Title: Arabidopsis thaliana At5g57460 (TML) [Q9FKM4]

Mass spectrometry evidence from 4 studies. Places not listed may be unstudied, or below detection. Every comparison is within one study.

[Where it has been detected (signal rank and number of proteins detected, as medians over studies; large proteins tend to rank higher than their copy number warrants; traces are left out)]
• whole plant  no. 2600 of 10000 (1 study)
• seed  no. 3200 of 7800 (1 study)
• seedling  no. 3300 of 6800 (1 study)

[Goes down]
• Cvi-0 vs Col-0, imbibed seeds, monosomal fraction, in seeds of Arabidopsis thaliana accession Cvi-0 vs seeds of Arabidopsis thaliana accession Col-0: 3.9× (n=3)
• Cvi-0 vs Col-0, imbibed seeds, polysomal fraction, in seeds of Arabidopsis thaliana accession Cvi-0 vs seeds of Arabidopsis thaliana accession Col-0: 3× (n=3)